== Rhomboid-related protein 2 (RHBDL2), Homo sapiens ==

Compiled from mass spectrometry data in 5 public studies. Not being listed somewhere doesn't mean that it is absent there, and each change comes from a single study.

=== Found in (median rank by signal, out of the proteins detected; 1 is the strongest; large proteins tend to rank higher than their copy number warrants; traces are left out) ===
- organotypic epidermis  rank 4600 of 6700 (1 study)

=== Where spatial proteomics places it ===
- nucleus (UniProt gives cell membrane)  NCI-H727 cells

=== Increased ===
- human A431 epidermoid carcinoma cells | gefitinib (48 h) vs untreated, both with control siRNA | 1.6x (n=3)

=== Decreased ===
- early-stage non-small cell lung cancer tumours | large cell neuroendocrine carcinoma vs adenocarcinoma | 2.2x (n=10)
- human UM-Chor1 chordoma cells expressing Cas9 | TBXT-inhibiting DARPin D4 vs control DARPin E3_5, both with non-targeting sgRNA | quantified only in control (n=3)